Bacteroides thetaiotaomicron Putative NADH dehydrogenase (BT_1537)

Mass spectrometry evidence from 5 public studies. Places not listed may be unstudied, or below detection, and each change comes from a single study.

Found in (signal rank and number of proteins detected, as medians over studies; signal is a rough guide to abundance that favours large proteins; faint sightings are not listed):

- cultured cells (Bacteroides thetaiotaomicron with Agathobacter rectalis) — no. 590 of 2000 (1 study)
- cultured cells — no. 940 of 1900 (4 studies, 670 to 1200)

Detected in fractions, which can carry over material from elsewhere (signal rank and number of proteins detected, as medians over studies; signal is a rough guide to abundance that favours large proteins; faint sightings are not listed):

- cultured cells, membranes — no. 510 of 3200 (1 study)

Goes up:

- Bacteroides thetaiotaomicron VPI-5482 cultures in minimal medium; egg-white protein vs glucose as sole carbon source: 2.4-fold (n=3)
- Bacteroides thetaiotaomicron VPI-5482 cultures in minimal medium; mucin vs glucose as sole carbon source: 1.7-fold (n=3)
- Bacteroides thetaiotaomicron VPI-5482 cultures in minimal medium; soy protein vs glucose as sole carbon source: 1.7-fold (n=3)
- Bacteroides thetaiotaomicron VPI-5482 cultures in minimal medium; egg-white protein vs yeast protein as sole carbon source: 2.5-fold (n=4)
- whole cells of Bacteroides thetaiotaomicron VPI-5482; BT1221 (G6PDH) deletion vs wild type: 2.1-fold (n=6)
- whole cells of Bacteroides thetaiotaomicron VPI-5482; rokA (glucokinase) deletion vs wild type: 1.6-fold (n=5)